== OVA9 – Glutamine--tRNA ligase, cytoplasmic, Arabidopsis thaliana ==

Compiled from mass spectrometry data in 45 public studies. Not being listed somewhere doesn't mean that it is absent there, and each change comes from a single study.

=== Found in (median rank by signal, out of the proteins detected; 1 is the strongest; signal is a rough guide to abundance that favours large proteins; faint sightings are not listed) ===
leaf epidermis (Arabidopsis thaliana with Fusarium graminearum)  no. 780 of 3600 (1 study)
mature pollen  no. 890 of 3700 (1 study)
leaf epidermis  no. 1000 of 3700 (1 study)
embryo  no. 740 of 1900 (1 study)
seed  no. 1500 of 7800 (1 study)
root  no. 1400 of 5700 (6 studies, 610 to 2200)
whole plant  no. 1300 of 4600 (5 studies, 880 to 2600)
cell suspension culture  no. 1500 of 4800 (1 study)
shoot  no. 1600 of 4400 (5 studies, 780 to 2900)
seedling  no. 1800 of 4700 (15 studies, middle half 1300 to 2100)
rosette  no. 1700 of 3800 (3 studies, 1400 to 2300)
cultured cells  no. 1900 of 5100 (2 studies, 1700 to 2200)
dry seed  no. 1500 of 2800 (1 study)
leaf  no. 1600 of 3200 (5 studies, 1300 to 1800)

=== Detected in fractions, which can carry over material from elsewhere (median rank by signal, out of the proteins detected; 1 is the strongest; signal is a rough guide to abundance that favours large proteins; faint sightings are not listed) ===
seed, polysomes  no. 1000 of 5300 (1 study)
hypocotyl, cytosol  no. 820 of 2900 (1 study)
seed, monosomes  no. 1300 of 6300 (1 study)
cell suspension culture, soluble fraction  no. 1300 of 6000 (1 study)

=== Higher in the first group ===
lincomycin vs untreated, in Col-0 — 6-day-old Arabidopsis thaliana Col-0 seedlings — 2.5x (n=3)